**Git (ARF GTPase-activating protein Git), Drosophila melanogaster**

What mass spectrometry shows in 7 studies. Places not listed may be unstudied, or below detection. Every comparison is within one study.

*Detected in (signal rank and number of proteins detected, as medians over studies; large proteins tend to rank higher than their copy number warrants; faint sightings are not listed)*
  S2R+ cells | #2300 of 4200 (1 study)
  head | #3100 of 5300 (1 study)
  testis | #3400 of 5700 (1 study)
  prepupa | #3900 of 6900 (1 study)

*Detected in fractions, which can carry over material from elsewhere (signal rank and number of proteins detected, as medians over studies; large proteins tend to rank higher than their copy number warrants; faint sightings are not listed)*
  S2 cells, lipid droplets | #1000 of 4100 (1 study)

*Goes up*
  P. entomophila infection (6 h) vs uninfected, in dissected guts of adult male Drosophila melanogaster: 1.9× (n=5)
  P. entomophila infection (16 h) vs uninfected, in dissected guts of adult male Drosophila melanogaster: 2× (n=5)
  salm knockdown vs wild type, in indirect flight muscles of adult Drosophila melanogaster: 2.1× (n=2)